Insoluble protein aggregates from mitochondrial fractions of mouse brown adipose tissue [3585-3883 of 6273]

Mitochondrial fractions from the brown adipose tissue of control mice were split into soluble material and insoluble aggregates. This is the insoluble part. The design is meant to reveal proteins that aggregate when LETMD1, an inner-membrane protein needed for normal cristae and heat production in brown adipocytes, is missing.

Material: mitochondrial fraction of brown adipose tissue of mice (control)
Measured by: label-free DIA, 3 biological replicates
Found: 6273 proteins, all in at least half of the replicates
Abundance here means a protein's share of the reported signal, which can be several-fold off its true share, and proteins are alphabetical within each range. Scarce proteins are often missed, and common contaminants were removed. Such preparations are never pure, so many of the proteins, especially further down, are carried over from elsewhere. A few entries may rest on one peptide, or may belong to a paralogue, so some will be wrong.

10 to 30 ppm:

| Gene | Known location |
| --- | --- |
| 5730455P16Rik |  |
| Aaas | nucleus and nuclear pore complex |
| Abi1 | cytoplasm and nucleus |
| Acap2 | endosome membrane and cell membrane |
| Acp3 | secreted and cell membrane |
| Adam10 | cell membrane and Golgi |
| Adrm1 | cytoplasm and nucleus |
| Agmo | endoplasmic reticulum |
| Alyref/Alyref2 | nucleus and cytoplasm |
| Ankrd13c | endoplasmic reticulum |
| Apc | cell junction and adherens junction |
| Apobec2 |  |
| Arhgap18 | cytoplasm |
| Arl4a | cell membrane and cytoplasm |
| Atp23 |  |
| B4galt1 | Golgi and cell membrane |
| Babam1 | cytoplasm and nucleus |
| Bcr | postsynaptic density and cell projection |
| Bpgm |  |
| Btbd1 | cytoplasm |
| C1qc | secreted and cell surface |
| C4bpa | secreted |
| C9orf72 | nucleus and cytoplasm |
| Carm1 | nucleus and cytoplasm |
| Carmil1 | cytoplasm and cytoskeleton |
| Casp7 | cytoplasm and cytosol |
| Cbl | cytoplasm and cell membrane |
| Ccdc80 | secreted and extracellular space |
| Cd209b | membrane |
| Cd74 | late endosome and lysosome |
| Cd93 | cell membrane |
| Cd99l2 | cell membrane and cell junction |
| Cdc5l | nucleus and cytoplasm |
| Cert1 | cytoplasm and Golgi |
| Cetn3 | cytoplasm and cytoskeleton |
| Cfap418 | cytoplasm and photoreceptor inner segment |
| Cfd | secreted |
| Cfhr4 |  |
| Ciao1 | cytoplasm |
| Cirbp | nucleus and nucleoplasm |
| Cnbp | nucleus and cytoplasm |
| Cnot10 | cytoplasm and nucleus |
| Coa8 | mitochondrion |
| Col12a1 | secreted and extracellular space |
| Col18a1 | secreted and extracellular space |
| Cops7a | cytoplasm and nucleus |
| Cox6a2 | mitochondrion |
| Cpsf3 | nucleus |
| Cpsf7 | nucleus and cytoplasm |
| Cryzl1 | early endosome |
| Ctdspl | nucleus |
| Cul1 |  |
| Cyp20a1 | membrane |
| Cyth4 | cell membrane |
| Dbh | cytoplasmic vesicle and secretory vesicle lumen |
| Dennd1b | cytoplasm and cytosol |
| Derpc | nucleus |
| Dhx16 |  |
| Dip2a |  |
| Dip2b | cell projection and dendrite |
| Dip2c |  |
| Dipk1a | endoplasmic reticulum |
| Dlc1 | cytoplasm and cell junction |
| Dnajb9 | endoplasmic reticulum |
| Ebf2 | nucleus |
| Ecm1 | secreted and extracellular space |
| Ecpas | endoplasmic reticulum and endosome |
| Eea1 | cytoplasm and early endosome membrane |
| Efl1 |  |
| Egfr | cell membrane and endoplasmic reticulum |
| Elac2 | mitochondrion and nucleus |
| Eloa | nucleus |
| Eppk1 | cytoplasm and cytoskeleton |
| Esf1 | nucleus and nucleolus |
| Exosc4 | cytoplasm and nucleus |
| Fam13a |  |
| Fam20b | Golgi |
| Fbxo45 | secreted and postsynaptic cell membrane |
| Fdft1 | endoplasmic reticulum |
| Fgfr1 | cell membrane and nucleus |
| Fhod1 | cytoplasm and cytosol |
| Fibp | nucleus and endomembrane system |
| Fkbp4 | cytoplasm and cytosol |
| Fkbp7 | endoplasmic reticulum |
| Fnbp1 | cytoplasm and cytoskeleton |
| Fndc3a | Golgi |
| Gga2 | Golgi and endosome membrane |
| Gimap9 |  |
| Gm20503 |  |
| Gna12 | cell membrane and lateral cell membrane |
| Gphn |  |
| Gpm6b | membrane and cell membrane |
| Gpr107 | cell membrane and Golgi |
| Gps1 |  |
| Grb14 | cytoplasm and endosome membrane |
| Grtp1 |  |
| Gsdmd | cytoplasm and cytosol |
| Gspt1 |  |
| Gtf2f1 | nucleus |
| Guk1 | photoreceptor inner segment and cytoplasm |
| H3-5/H3-3a | nucleus and chromosome |
| Hacd3 | endoplasmic reticulum |
| Helz2 | cytoplasm |
| Hnrnpl | nucleus and nucleoplasm |
| Hpdl | mitochondrion |
| Hspbp1 |  |
| Huwe1 | cytoplasm and nucleus |
| Igkc |  |
| Ilf3 | nucleus and nucleolus |
| Itch | cell membrane and cytoplasm |
| Itgb2 | cell membrane and membrane raft |
| Iws1 | nucleus |
| Jsrp1 | sarcoplasmic reticulum membrane and endoplasmic reticulum |
| Kifc3 | cytoplasm and cytoskeleton |
| Klc2 |  |
| Larp4b | cytoplasm and cytosol |
| Lcmt1 |  |
| Lmf2 | endoplasmic reticulum |
| Lmnb1 | nucleus |
| Loxl1 | secreted and extracellular space |
| Lrrc8c | cell membrane and endoplasmic reticulum |
| Lrrfip2 |  |
| Lsm3 | nucleus |
| Lztfl1 | cytoplasm |
| Maco1 | rough endoplasmic reticulum membrane and nucleus |
| Macroh2a1 | nucleus and chromosome |
| Magoh | nucleus and cytoplasm |
| Magt1 | cell membrane and endoplasmic reticulum |
| Mcfd2 | endoplasmic reticulum and Golgi |
| Mcrip1 | nucleus and cytoplasm |
| Mettl13 | cytoplasm and nucleus |
| Mfge8 | membrane and secreted |
| Mib2 | cytoplasm and endosome |
| Micu1 | mitochondrion |
| Mif | secreted and cytoplasm |
| Mknk1 |  |
| Mon2 | early endosome membrane |
| Mprip | cytoplasm and cytoskeleton |
| Mta2 | nucleus |
| Mterf3 | mitochondrion |
| Mtg2 |  |
| Mtm1 | cytoplasm and cell membrane |
| Mtpn | cytoplasm and nucleus |
| Mycbp2 | nucleus and cell projection |
| Mydgf | secreted and endoplasmic reticulum |
| Myo1a |  |
| Myot | cell membrane and sarcolemma |
| Naa10 |  |
| Naa30 | cytoplasm and nucleus |
| Nans | cytoplasm |
| Nars2 | mitochondrion |
| Nat8l | cytoplasm and microsome membrane |
| Nbr1 | cytoplasm and cytoplasmic vesicle |
| Nemf | cytoplasm and cytosol |
| Nenf | secreted and extracellular space |
| Nf1 | nucleus and nucleolus |
| Nisch | cell membrane and cytoplasm |
| Nnmt | cytoplasm |
| Notch2 | cell membrane and nucleus |
| Nsun2 | nucleus and nucleolus |
| Nt5c | cytoplasm |
| Nudt2 |  |
| Nufip2 | nucleus and cytoplasm |
| Nup107 | nucleus and nuclear pore complex |
| Nup58 | nucleus and nuclear pore complex |
| Ogt | cytoplasm and nucleus |
| Osbpl5 | endoplasmic reticulum |
| Ostf1 | cytoplasm |
| Paf1 | nucleus |
| Pcdh1 |  |
| Pcmtd1 | cytoplasm and membrane |
| Pcnx3 | membrane |
| Pdcd10 | cytoplasm and Golgi |
| Pde12 | mitochondrion |
| Pelp1 | nucleus and nucleolus |
| Pepd |  |
| Pes1 | nucleus and nucleolus |
| Pex16 | peroxisome |
| Phkg1 |  |
| Piezo1 | endoplasmic reticulum and cell membrane |
| Pip4k2b | endoplasmic reticulum and cell membrane |
| Pkd2 | cell projection and cilium membrane |
| Pkp2 | nucleus and cell junction |
| Plaa | nucleus and cytoplasm |
| Plbd2 | lysosome |
| Plekha5 |  |
| Plscr3 | mitochondrion and nucleus |
| Pml | nucleus and nucleoplasm |
| Polr2b | nucleus |
| Ppfibp2 |  |
| Ppid | cytoplasm and nucleus |
| Ppm1b | cytoplasm and cytosol |
| Ppm1g | nucleus and membrane |
| Ppm1k | mitochondrion |
| Praf2 | endosome membrane |
| Prcp | lysosome |
| Prkar1a | cell membrane |
| Prkce | cytoplasm and cytoskeleton |
| Prorp | mitochondrion |
| Prune1 | cytoplasm and nucleus |
| Ptdss2 | endoplasmic reticulum and membrane |
| Ptpn23 | nucleus and cytoplasm |
| Ptpn4 | cell membrane and cytoplasm |
| Ptprd | membrane |
| Pusl1 |  |
| Pvr |  |
| Rab33b | Golgi and preautophagosomal structure membrane |
| Rabep2 | cytoplasm and early endosome |
| Radil |  |
| Rbbp9 |  |
| Rbm8a | nucleus and cytoplasm |
| Rflnb | cytoplasm and cytoskeleton |
| Rgl2 |  |
| Ric8a | cytoplasm and cell cortex |
| Rnf123 | cytoplasm |
| Rnf41 |  |
| Rpa1 | nucleus and pml body |
| Rtf1 | nucleus and nucleoplasm |
| Sash1 | cytoplasm |
| Sbds | cytoplasm and nucleus |
| Scpep1 | secreted |
| Sde2 | nucleus and cytoplasm |
| Sdhaf4 | mitochondrion |
| Secisbp2 | cytoplasm and nucleus |
| Selenoh |  |
| Septin8 | cytoplasm and cytoskeleton |
| Sf3b1 | nucleus |
| Sh3bp4 | membrane and clathrin-coated pit |
| She |  |
| Shroom4 | cytoplasm and cytoskeleton |
| Shtn1 | perikaryon and cell projection |
| Sil1 | endoplasmic reticulum |
| Sirt4 | mitochondrion |
| Slain2 | cytoplasm and cytoskeleton |
| Slc12a4 | cell membrane |
| Slc18a2 | cytoplasmic vesicle and secretory vesicle |
| Slc25a15 | mitochondrion |
| Slc25a34 | mitochondrion |
| Slc25a40 | mitochondrion |
| Slc43a1 | cell membrane and apical cell membrane |
| Slc9a1 | cell membrane and basolateral cell membrane |
| Slk | cytoplasm |
| Smad1 | cytoplasm and nucleus |
| Smad2 | cytoplasm and nucleus |
| Smc3 | nucleus and chromosome |
| Smpd1 | lysosome and lipid droplet |
| Snrpa1 | nucleus |
| Snw1 | nucleus |
| Srpk1 | cytoplasm and nucleus |
| Srrt | nucleus and nucleoplasm |
| Srsf10 | nucleus |
| Stk39 | cytoplasm and nucleus |
| Ston1 | cytoplasm and membrane |
| Stx2 |  |
| Sult1a1 |  |
| Supt16h | nucleus and chromosome |
| Tapt1 | cytoplasm and cytoskeleton |
| Tax1bp1 | cytoplasm and mitochondrion |
| Tbxas1 | endoplasmic reticulum |
| Tenm4 | cell membrane and cell projection |
| Thoc2 | nucleus and cytoplasm |
| Tmem115 | Golgi |
| Tmem214 | endoplasmic reticulum |
| Tmem268 | cell membrane |
| Tmem68 | endoplasmic reticulum |
| Tmod2 | cytoplasm and cytoskeleton |
| Tmtc3 | membrane and endoplasmic reticulum |
| Tnni2 |  |
| Top3b |  |
| Tpm2 | cytoplasm and cytoskeleton |
| Tpp2 | cytoplasm and nucleus |
| Tpr |  |
| Trappc2l | cytoplasm and perinuclear region |
| Trex1 | nucleus and cytoplasm |
| Trim3 | cytoplasm and early endosome |
| Trub2 | mitochondrion |
| Tsku | secreted |
| Tstd3 |  |
| Ttr | secreted |
| Ube2dnl1 |  |
| Ube2w | nucleus |
| Ubqln1 | nucleus and cytoplasm |
| Uchl3 | cytoplasm |
| Ulk1 | cytoplasm and cytosol |
| Ushbp1 |  |
| Usp19 |  |
| Usp24 |  |
| Usp48 | cytoplasm and nucleus |
| Vps26c | endosome |
| Vrk2 | cytoplasm and endoplasmic reticulum |
| Wars2 | mitochondrion |
| Washc4 | early endosome |
| Wdfy4 | early endosome and endoplasmic reticulum |
| Wdr26 | cytoplasm and nucleus |
| Wipf2 | cytoplasm and cytoskeleton |
| Wwp1 | cytoplasm and cell membrane |
| Wwp2 | nucleus |
| Ythdf2 | cytoplasm and cytosol |
| Ythdf3 | cytoplasm and cytosol |